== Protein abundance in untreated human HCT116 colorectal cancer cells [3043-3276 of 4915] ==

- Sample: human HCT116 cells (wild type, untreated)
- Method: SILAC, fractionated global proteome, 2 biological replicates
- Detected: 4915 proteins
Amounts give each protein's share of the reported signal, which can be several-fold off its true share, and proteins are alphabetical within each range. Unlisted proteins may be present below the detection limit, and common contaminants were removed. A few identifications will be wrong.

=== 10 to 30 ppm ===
Symbol,Name
ADISSP,Adipose-secreted signaling protein
AGO2,Protein argonaute-2
AKAP1,"A-kinase anchor protein 1, mitochondrial"
AREG,Amphiregulin
ARFIP2,Arfaptin-2
ARHGAP18,Rho GTPase-activating protein 18
ARMC6,Armadillo repeat-containing protein 6
ARMC9,LisH domain-containing protein ARMC9
ATP5MF,"ATP synthase F(0) complex subunit f, mitochondrial"
AURKA,Aurora kinase A
B2M,Beta-2-microglobulin
BIRC6,Dual E2 ubiquitin-conjugating enzyme/E3 ubiquitin-protein ligase BIRC6
C1orf122,Uncharacterized protein C1orf122
CCNA2,Cyclin-A2
CD151,CD151 antigen
CD320,CD320 antigen
CDCA8,Borealin
CDKAL1,Threonylcarbamoyladenosine tRNA methylthiotransferase
CFAP298,Cilia- and flagella-associated protein 298
CFDP1,Craniofacial development protein 1
CHAC2,Glutathione-specific gamma-glutamylcyclotransferase 2
CHAF1B,Chromatin assembly factor 1 subunit B
CHMP3,Charged multivesicular body protein 3
CMC2,COX assembly mitochondrial protein 2 homolog
COA4,"Cytochrome c oxidase assembly factor 4 homolog, mitochondrial"
COPS7B,COP9 signalosome complex subunit 7b
CPT2,"Carnitine O-palmitoyltransferase 2, mitochondrial"
CUL2,Cullin-2
CUSTOS,Protein CUSTOS
CWC15,Spliceosome-associated protein CWC15 homolog
DDB2,DNA damage-binding protein 2
DHX36,ATP-dependent DNA/RNA helicase DHX36
DIDO1,Death-inducer obliterator 1
DNAAF10,Dynein axonemal assembly factor 10
DNAJA4,DnaJ homolog subfamily A member 4
DNAJB4,DnaJ homolog subfamily B member 4
DTD1,D-aminoacyl-tRNA deacylase 1
DVL1/DVL1P1,Segment polarity protein dishevelled homolog DVL-1
EIF4E2,Eukaryotic translation initiation factor 4E type 2
ERCC2,General transcription and DNA repair factor IIH helicase subunit XPD
EXOC7,Exocyst complex component 7
FGD6,"FYVE, RhoGEF and PH domain-containing protein 6"
FNTA,Protein farnesyltransferase/geranylgeranyltransferase type-1 subunit alpha
FRG1,Protein FRG1
FTO,Alpha-ketoglutarate-dependent dioxygenase FTO
GINS4,DNA replication complex GINS protein SLD5
GIT1,ARF GTPase-activating protein GIT1
GLRX,Glutaredoxin-1
GLYR1,Cytokine-like nuclear factor N-PAC
GNA11,Guanine nucleotide-binding protein subunit alpha-11
GOPC,Golgi-associated PDZ and coiled-coil motif-containing protein
GPD1L,Glycerol-3-phosphate dehydrogenase 1-like protein
HIKESHI,Protein Hikeshi
HMGN2,Non-histone chromosomal protein HMG-17
HSF1,Heat shock factor protein 1
IFT25,Intraflagellar transport protein 25 homolog
INTS7,Integrator complex subunit 7
KIF2A,Kinesin-like protein KIF2A
KLF16,Krueppel-like factor 16
KYAT3,Kynurenine--oxoglutarate transaminase 3
LTV1,Protein LTV1 homolog
MAD1L1,Mitotic spindle assembly checkpoint protein MAD1
MAGED2,Melanoma-associated antigen D2
MAPKAPK3,MAP kinase-activated protein kinase 3
MED15,Mediator of RNA polymerase II transcription subunit 15
MED4,Mediator of RNA polymerase II transcription subunit 4
MED9,Mediator of RNA polymerase II transcription subunit 9
MORC3,MORC family CW-type zinc finger protein 3
MRPL14,Large ribosomal subunit protein uL14m
MRPL22,Large ribosomal subunit protein uL22m
MRPL40,Large ribosomal subunit protein mL40
MRPL41,Large ribosomal subunit protein mL41
MRPS33,Small ribosomal subunit protein mS33
MTERF3,"Transcription termination factor 3, mitochondrial"
NCAPD3,Condensin-2 complex subunit D3
NCDN,Neurochondrin
NDC80,Kinetochore protein NDC80 homolog
NFYA,Nuclear transcription factor Y subunit alpha
NHERF2,Na(+)/H(+) exchange regulatory cofactor NHE-RF2
NOL9,Polynucleotide 5'-hydroxyl-kinase NOL9
OCIAD2,OCIA domain-containing protein 2
OTUD4,OTU domain-containing protein 4
PALD1,Paladin
PARD3,Partitioning defective 3 homolog
PAXBP1,PAX3- and PAX7-binding protein 1
PC,"Pyruvate carboxylase, mitochondrial"
PEX3,Peroxisomal biogenesis factor 3
PHAX,Phosphorylated adapter RNA export protein
PHIP,PH-interacting protein
PLCG2,"1-phosphatidylinositol 4,5-bisphosphate phosphodiesterase gamma-2"
POLR3G,DNA-directed RNA polymerase III subunit RPC7
POU2F1,"POU domain, class 2, transcription factor 1"
PPM1B,Protein phosphatase 1B
PPP1R18,Phostensin
PRCC,Proline-rich protein PRCC
PRKAB1,5'-AMP-activated protein kinase subunit beta-1
PTRHD1,Putative peptidyl-tRNA hydrolase PTRHD1
RER1,Protein RER1
RGPD3/RGPD4,RanBP2-like and GRIP domain-containing protein 3
RPAP1,RNA polymerase II-associated protein 1
RPP40,Ribonuclease P protein subunit p40
RTF2,Replication termination factor 2
SACM1L,Phosphatidylinositol-3-phosphatase SAC1
SDHC,"Succinate dehydrogenase cytochrome b560 subunit, mitochondrial"
SEC24D,Protein transport protein Sec24D
SELENOF,Selenoprotein F
SELENOI,Ethanolaminephosphotransferase 1
SLC35E1,Solute carrier family 35 member E1
SNAPIN,SNARE-associated protein Snapin
SNTB2,Beta-2-syntrophin
SNX27,Sorting nexin-27
SUPV3L1,"ATP-dependent RNA helicase SUPV3L1, mitochondrial"
TAX1BP3,Tax1-binding protein 3
TBC1D15,TBC1 domain family member 15
THYN1,Thymocyte nuclear protein 1
TIMM8B,Mitochondrial import inner membrane translocase subunit Tim8 B
TIMM9,Mitochondrial import inner membrane translocase subunit Tim9
TMCO1,Calcium load-activated calcium channel
TMEM205,Transmembrane protein 205
TNFRSF10A,Tumor necrosis factor receptor superfamily member 10A
TOM1L1,TOM1-like protein 1
TUBGCP3,Gamma-tubulin complex component 3
TXNL4A,Thioredoxin-like protein 4A
UBR1,E3 ubiquitin-protein ligase UBR1
UQCRQ,Cytochrome b-c1 complex subunit 8
VPS37A,Vacuolar protein sorting-associated protein 37A
WBP4,WW domain-binding protein 4
WFS1,Wolframin
WNK1,Serine/threonine-protein kinase WNK1
YIF1B,Protein YIF1B
YIPF3,Protein YIPF3
ZC3HC1,Zinc finger C3HC-type protein 1
ZWINT,Outer kinetochore KNL1 complex subunit ZWINT

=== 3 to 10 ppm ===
Gene name,Protein name
ACSF3,"Malonate--CoA ligase ACSF3, mitochondrial"
AGPAT4,1-acyl-sn-glycerol-3-phosphate acyltransferase delta
AKT1,RAC-alpha serine/threonine-protein kinase
ARHGEF10,Rho guanine nucleotide exchange factor 10
ARHGEF18,Rho guanine nucleotide exchange factor 18
ARHGEF7,Rho guanine nucleotide exchange factor 7
ATPAF2,ATP synthase mitochondrial F1 complex assembly factor 2
BNIP1,Vesicle transport protein SEC20
BRCC3,Lys-63-specific deubiquitinase BRCC36
CBX8,Chromobox protein homolog 8
CCS,Copper chaperone for superoxide dismutase
CDK4,Cyclin-dependent kinase 4
CDK6,Cyclin-dependent kinase 6
CHRAC1,Chromatin accessibility complex protein 1
COQ9,"Ubiquinone biosynthesis protein COQ9, mitochondrial"
CTSZ,Cathepsin Z
DCTD,Deoxycytidylate deaminase
DDX50,ATP-dependent RNA helicase DDX50
DSC2,Desmocollin-2
ECSIT,"Evolutionarily conserved signaling intermediate in Toll pathway, mitochondrial"
EMC2,ER membrane protein complex subunit 2
EPB41L1,Band 4.1-like protein 1
ERC1,ELKS/Rab6-interacting/CAST family member 1
ERGIC3,Endoplasmic reticulum-Golgi intermediate compartment protein 3
EXOSC1,Exosome complex component CSL4
FAM114A1,Protein NOXP20
FAR1,Fatty acyl-CoA reductase 1
FBXO7,F-box only protein 7
GABPA,GA-binding protein alpha chain
GINS2,DNA replication complex GINS protein PSF2
GLTP,Glycolipid transfer protein
GOSR1,Golgi SNAP receptor complex member 1
GTF2A1,Transcription initiation factor IIA subunit 1
HMCN2,Hemicentin-2
HSPE1-MOB4,"10 kDa heat shock protein, mitochondrial"
INTS12,Integrator complex subunit 12
IRF2BP1,Interferon regulatory factor 2-binding protein 1
ITPK1,Inositol-tetrakisphosphate 1-kinase
JAGN1,Protein jagunal homolog 1
JUNB,Transcription factor JunB
KCMF1,E3 ubiquitin-protein ligase KCMF1
KDM2A,Lysine-specific demethylase 2A
LAMC1,Laminin subunit gamma-1
LIMD1,LIM domain-containing protein 1
MAL2,Protein MAL2
MED27,Mediator of RNA polymerase II transcription subunit 27
MED29,Mediator of RNA polymerase II transcription subunit 29
METTL1,tRNA (guanine-N(7)-)-methyltransferase
MICA,MHC class I polypeptide-related sequence A
MICOS13,MICOS complex subunit MIC13
MID1,E3 ubiquitin-protein ligase Midline-1
MPP7,MAGUK p55 subfamily member 7
MPZL1,Myelin protein zero-like protein 1
MRPL48,Large ribosomal subunit protein mL48
MRPS26,Small ribosomal subunit protein mS26
MTUS1,Microtubule-associated tumor suppressor 1
NAPA,Alpha-soluble NSF attachment protein
NEDD1,Protein NEDD1
NEDD4L,E3 ubiquitin-protein ligase NEDD4-like
NFXL1,NF-X1-type zinc finger protein NFXL1
NTPCR,Cancer-related nucleoside-triphosphatase
NUDCD3,NudC domain-containing protein 3
PANK4,4'-phosphopantetheine phosphatase
PCYT2,Ethanolamine-phosphate cytidylyltransferase
PDS5B,Sister chromatid cohesion protein PDS5 homolog B
PLOD3,Multifunctional procollagen lysine hydroxylase and glycosyltransferase LH3
POLR2D,DNA-directed RNA polymerase II subunit RPB4
POP7,Ribonuclease P protein subunit p20
PRPF39,Pre-mRNA-processing factor 39
PTER,N-acetyltaurine hydrolase
PUM2,Pumilio homolog 2
RCOR1,REST corepressor 1
RNF126,E3 ubiquitin-protein ligase RNF126
RNGTT,mRNA-capping enzyme
RSL24D1,Probable ribosome biogenesis protein RLP24
SH3GLB1,Endophilin-B1
SMIM20,Small integral membrane protein 20
SORBS3,Vinexin
SRSF4,Serine/arginine-rich splicing factor 4
TACC1,Transforming acidic coiled-coil-containing protein 1
THOC5,THO complex subunit 5
TMEM70,"Transmembrane protein 70, mitochondrial"
TOLLIP,Toll-interacting protein
TP53RK,EKC/KEOPS complex subunit TP53RK
TPMT,Thiopurine S-methyltransferase
TSPAN6,Tetraspanin-6
UBAP1,Ubiquitin-associated protein 1
UBL5,Ubiquitin-like protein 5
UBR2,E3 ubiquitin-protein ligase UBR2
VAC14,Protein VAC14 homolog
VPS37B,Vacuolar protein sorting-associated protein 37B
WASHC2A,WASH complex subunit 2A
WDR45B,WD repeat domain phosphoinositide-interacting protein 3
XRCC1,DNA repair protein XRCC1
ZFP91,E3 ubiquitin-protein ligase ZFP91
ZNF148,Zinc finger protein 148
ZNF24,Zinc finger protein 24
ZNF384,Zinc finger protein 384
ZNF428,Zinc finger protein 428
ZNF593,Zinc finger protein 593
ZNF787,Zinc finger protein 787